== naf1 H/ACA ribonucleoprotein complex non-core subunit NAF1 in Schizosaccharomyces pombe [O14360] ==

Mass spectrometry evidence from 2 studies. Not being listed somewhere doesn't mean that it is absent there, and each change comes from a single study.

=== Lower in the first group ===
- phosphate-free medium for 4 h vs before starvation [Schizosaccharomyces pombe whole-cell lysates]: 1.6x
- phosphate-free medium for 8 h vs before starvation [Schizosaccharomyces pombe whole-cell lysates]: 1.9x
- phosphate-free medium for 12 h vs before starvation [Schizosaccharomyces pombe whole-cell lysates]: 1.7x
- phosphate-free medium for 24 h vs before starvation [Schizosaccharomyces pombe whole-cell lysates]: 1.9x
- phosphate starvation for 12 h vs phosphate-replete medium [culture medium of Schizosaccharomyces pombe cells grown in defined synthetic medium for 12 h]: 2x (n=3)